VITISV_018854 – Prohibitin, Vitis vinifera

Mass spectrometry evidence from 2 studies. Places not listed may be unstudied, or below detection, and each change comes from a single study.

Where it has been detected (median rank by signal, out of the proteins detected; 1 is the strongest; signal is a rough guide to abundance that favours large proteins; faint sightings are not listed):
- leaf	#720 of 2900 (1 study)
- leaf petiole	#880 of 3900 (1 study)
- leaf (Vitis vinifera with Grapevine red blotch virus)	#860 of 3000 (1 study)
- leaf petiole (Vitis vinifera with Grapevine red blotch virus)	#1000 of 4000 (1 study)
- berry skin (Vitis vinifera with Vitis berlandieri with Vitis riparia)	#650 of 1000 (1 study)
- young leaf	#1500 of 2400 (1 study)
- young leaf (Vitis vinifera with Grapevine red blotch virus)	#1700 of 2400 (1 study)